== Caenorhabditis elegans Intermediate Filament Organize (ifo-1) [Q20330] ==

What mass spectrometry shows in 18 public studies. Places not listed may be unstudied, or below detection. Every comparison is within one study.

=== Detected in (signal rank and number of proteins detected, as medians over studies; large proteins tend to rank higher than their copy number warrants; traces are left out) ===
* intestine: no. 580 of 2100 (1 study)
* young adult: no. 1400 of 5200 (2 studies, 850 to 1900)
* whole animal: no. 1600 of 5000 (3 studies, 1500 to 1900)
* whole organism: no. 1900 of 4100 (6 studies, 480 to 2100)
* whole body: no. 2900 of 5100 (4 studies, 2500 to 3400)

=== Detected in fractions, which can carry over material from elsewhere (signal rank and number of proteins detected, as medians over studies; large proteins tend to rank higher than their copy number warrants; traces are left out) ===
* whole animal, insoluble fraction: no. 530 of 3900 (1 study)

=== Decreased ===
* day 5 vs day 1 of adulthood, wild type, in whole adult C. elegans worms: 2.2x (n=4)

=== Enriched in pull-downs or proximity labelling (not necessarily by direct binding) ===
* MSTR-1::TurboID pull-down vs wild-type N2 (no TurboID), in streptavidin pull-downs from L4-stage Caenorhabditis elegans worms grown on OP50 with biotin at 25 C: quantified only in MSTR-1 TurboID (n=3)
* SUTU-7::TurboID pull-down vs SEC-61.B TurboID control, in streptavidin pull-downs of biotinylated proteins from whole L4/young adult Caenorhabditis elegans MP3 strain: 2.3x (n=3)

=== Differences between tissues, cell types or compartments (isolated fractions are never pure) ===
* gonad vs intestine, single-worm tissue, in Caenorhabditis elegans: quantified only in intestine, 1 worm (n=6)
* gonad vs intestine, tissue pooled from five worms, in Caenorhabditis elegans: quantified only in intestine, 5 worms (n=4)
* gonad vs intestine, in Caenorhabditis elegans: quantified only in intestine (n=3)